JEQ12_017616 (WD repeat-containing protein 1), Ovis aries

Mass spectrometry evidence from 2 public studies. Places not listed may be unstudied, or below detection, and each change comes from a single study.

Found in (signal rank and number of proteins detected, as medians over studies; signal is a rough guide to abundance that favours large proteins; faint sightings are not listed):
- liver	no. 590 of 4800 (1 study)

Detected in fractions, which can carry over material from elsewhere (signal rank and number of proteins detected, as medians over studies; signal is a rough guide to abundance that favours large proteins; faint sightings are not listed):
- amniotic epithelial cells, microvesicle-depleted culture medium	no. 90 of 2100 (1 study)
- amniotic epithelial cells, culture medium	no. 170 of 2400 (1 study)